## 143B1 – 14-3-3 protein theta, Salmo salar

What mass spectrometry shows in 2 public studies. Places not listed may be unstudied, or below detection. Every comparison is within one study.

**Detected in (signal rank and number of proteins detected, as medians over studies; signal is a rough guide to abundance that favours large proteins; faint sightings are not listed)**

  skin mucus: rank 120 of 860 (1 study)
  cerebellum: rank 1700 of 9300 (1 study)
  telencephalon: rank 1900 of 9700 (1 study)
  pituitary gland: rank 2200 of 9400 (1 study)
  optic tectum: rank 2200 of 9400 (1 study)
  medulla oblongata: rank 2200 of 9100 (1 study)